Title: Co-purifying proteins of PIN-domain-deleted versus full-length FLAG-SMG5 in human Flp-In T-REx 293 cells

This compares anti-FLAG pull-downs of a SMG5 mutant lacking its C-terminal PIN domain (1-853) with pull-downs of full-length SMG5. Both were expressed in HEK293-derived Flp-In T-REx cells. SMG5 links phosphorylated UPF1 to later steps of nonsense-mediated mRNA decay, and the PIN-less mutant cannot support decay.

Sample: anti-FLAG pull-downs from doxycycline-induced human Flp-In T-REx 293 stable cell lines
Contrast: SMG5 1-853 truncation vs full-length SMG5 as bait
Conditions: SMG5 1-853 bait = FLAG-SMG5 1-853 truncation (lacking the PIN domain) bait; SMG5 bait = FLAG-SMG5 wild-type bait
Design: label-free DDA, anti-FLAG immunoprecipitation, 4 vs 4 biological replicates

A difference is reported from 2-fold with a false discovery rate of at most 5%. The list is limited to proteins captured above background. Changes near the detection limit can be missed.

Of 636 proteins tested, 3 were higher and 4 lower in “SMG5 1-853 bait” than in “SMG5 bait”.

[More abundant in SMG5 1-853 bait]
UPF1 – Regulator of nonsense transcripts 1 — 4.9x

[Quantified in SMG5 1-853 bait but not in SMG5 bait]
IQGAP2 – Ras GTPase-activating-like protein IQGAP2 — 4/4 replicates
LIAT1 – Protein LIAT1 — 4/4 replicates

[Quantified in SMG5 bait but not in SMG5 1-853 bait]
SMU1 – WD40 repeat-containing protein SMU1 — 4/4 replicates
RAB14 – Ras-related protein Rab-14 — 4/4 replicates
NAA25 – N-alpha-acetyltransferase 25, NatB auxiliary subunit — 4/4 replicates
GTF2B – Transcription initiation factor IIB — 4/4 replicates

UPF1 co-purifies about fivefold more with the truncated bait. This fits the idea that SMG5 without its PIN domain stays stuck on UPF1 in non-productive complexes.